Chloroplast inner envelope protein, putative, expressed (LOC_Os10g35010), Oryza sativa

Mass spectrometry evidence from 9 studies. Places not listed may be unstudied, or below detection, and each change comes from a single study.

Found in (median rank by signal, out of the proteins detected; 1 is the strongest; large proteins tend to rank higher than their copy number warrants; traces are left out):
* leaf: rank 160 of 2900 (5 studies, 55 to 1100)
* leaf (Oryza sativa with Magnaporthe oryzae): rank 160 of 2300 (1 study)
* seed: rank 370 of 6000 (1 study)
* anther: rank 510 of 1700 (1 study)
* cultured cells: rank 1100 of 1900 (1 study)

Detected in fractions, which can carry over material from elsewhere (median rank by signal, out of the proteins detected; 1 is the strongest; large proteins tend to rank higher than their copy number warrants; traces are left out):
* chloroplasts, membranes: rank 51 of 440 (1 study)
* mature grain, starch granules: rank 100 of 1200 (1 study)

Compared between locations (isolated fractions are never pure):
* Oryza sativa | seed vs leaf | 4.2-fold higher (n=3)